**Rattus norvegicus Gspt1 – G1 to S phase transition 1**

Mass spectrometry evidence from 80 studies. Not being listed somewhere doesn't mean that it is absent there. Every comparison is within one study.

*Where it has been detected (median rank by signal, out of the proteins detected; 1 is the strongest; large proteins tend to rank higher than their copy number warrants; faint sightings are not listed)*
INS-1E cells | #430 of 6300 (2 studies, 370 to 480)
INS-1 cells | #410 of 5000 (1 study)
cardiac fibroblasts | #370 of 2800 (1 study)
thymus | #460 of 3800 (1 study)
oligodendrocyte precursor cells | #470 of 3400 (1 study)
cardiomyocytes | #520 of 4000 (3 studies, 300 to 880)
cultured neuronal cells | #660 of 6300 (1 study)
NR8383 cells | #660 of 6000 (1 study)
neurointermediate lobe of pituitary | #830 of 7400 (2 studies, 760 to 910)
astrocytes | #610 of 3700 (1 study)
frontal cortex | #840 of 5800 (2 studies, 700 to 980)
bone marrow mesenchymal stromal cells | #960 of 7300 (1 study)
R28 cells | #760 of 4200 (1 study)
left atrium | #910 of 5600 (1 study)
medial prefrontal cortex | #820 of 4500 (1 study)
testis | #810 of 4400 (2 studies, 750 to 860)
right atrium | #920 of 5700 (1 study)
RCS cells | #720 of 3400 (1 study)
cortical neurons | #730 of 3300 (2 studies, 620 to 840)
PC12 cells | #800 of 3700 (2 studies, 680 to 920)
left ventricle | #990 of 5400 (1 study)
submandibular gland | #940 of 4700 (1 study)
prostate | #880 of 3900 (1 study)
right ventricle | #1100 of 5300 (1 study)
lung | #1300 of 7600 (2 studies, 1200 to 1400)
ovary | #750 of 2400 (1 study)
spinal cord | #1300 of 6700 (2 studies, 1200 to 1400)
heart primordium | #1400 of 7200 (1 study)
kidney | #1300 of 6200 (4 studies, 1300 to 2400)
liver | #1000 of 3500 (9 studies, middle half 990 to 1300)
blood | #640 of 1400 (1 study)
visual cortex | #770 of 1900 (1 study)
hippocampus | #1200 of 4400 (9 studies, middle half 930 to 1300)
nucleus accumbens | #1400 of 5900 (2 studies, 630 to 2100)
heart | #1200 of 4300 (8 studies, middle half 850 to 1300)
neocortex | #1100 of 3300 (1 study)
medial amygdala | #1300 of 4500 (1 study)
trigeminal ganglion | #1400 of 4800 (1 study)
colon | #900 of 1800 (1 study)
kidney tubules | #1600 of 5900 (1 study)
primitive heart tube | #1800 of 7100 (1 study)
urine | #930 of 1900 (1 study)
brain | #1300 of 3300 (5 studies, 1100 to 1500)
primary hepatocytes | #1000 of 2200 (1 study)
heart left ventricle | #1300 of 3300 (4 studies, 770 to 1700)
skeletal muscle | #1400 of 3400 (1 study)
glomerulus | #1900 of 6200 (1 study)
cerebellar white matter | #1800 of 4900 (1 study)
spermatids | #1800 of 4200 (1 study)
cerebellum molecular layer | #2000 of 5100 (1 study)
cardiomyocyte-neuron co-culture | #1500 of 2500 (1 study)
spermatocytes | #2000 of 4300 (1 study)
Sertoli cells | #2100 of 4400 (1 study)
atrial cardiomyocytes | #2300 of 4400 (1 study)
cerebral cortex | #2600 of 3900 (1 study)

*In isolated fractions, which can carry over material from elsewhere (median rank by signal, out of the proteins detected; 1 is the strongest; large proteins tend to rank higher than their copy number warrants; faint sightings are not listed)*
INS-1E cells, cytoplasm | #180 of 6800 (1 study)
L6 myoblasts, membranes | #590 of 6200 (1 study)
frontal cortex, synaptosomes | #950 of 6700 (1 study)
hippocampus, synaptoneurosomes | #1100 of 3800 (1 study)

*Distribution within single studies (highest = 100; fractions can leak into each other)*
fractions of INS-1E cells: cytoplasm 100, whole 29, nucleus 1, membranes 1

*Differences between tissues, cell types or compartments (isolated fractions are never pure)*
defect callus with scaffold vs contralateral bone, non-diabetic rats, 21 days — femoral bone tissue of rats — 1.3× lower (n=4)
defect callus with scaffold vs contralateral bone, diabetic rats, 21 days — femoral bone tissue of rats — 1.4× lower (n=4)
cytoplasm vs total lysate — Rattus norvegicus INS-1E cells — 2.7× higher (n=3)
membrane fraction vs total lysate — Rattus norvegicus INS-1E cells — 36× lower (n=3)
nucleus vs total lysate — Rattus norvegicus INS-1E cells — 20× lower (n=3)
testis vs kidney — Rattus norvegicus — 1.5× higher (n=4)
testis vs liver — Rattus norvegicus — 1.5× higher (n=3)